**BT_2621 – Putative O-antigen related protein, Bacteroides thetaiotaomicron**

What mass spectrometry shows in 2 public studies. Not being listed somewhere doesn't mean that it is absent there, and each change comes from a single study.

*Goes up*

• yeast protein vs glucose as sole carbon source — Bacteroides thetaiotaomicron VPI-5482 cultures in minimal medium — quantified only in Yeast protein (n=3)

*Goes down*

• egg-white protein vs yeast protein as sole carbon source — Bacteroides thetaiotaomicron VPI-5482 cultures in minimal medium — quantified only in Yeast protein (n=4)
• glucose-6-phosphate dehydrogenase (BT1221) deletion vs wild type — outer membrane vesicles from cultures of Bacteroides thetaiotaomicron VPI-5482 — 3.2x (n=5)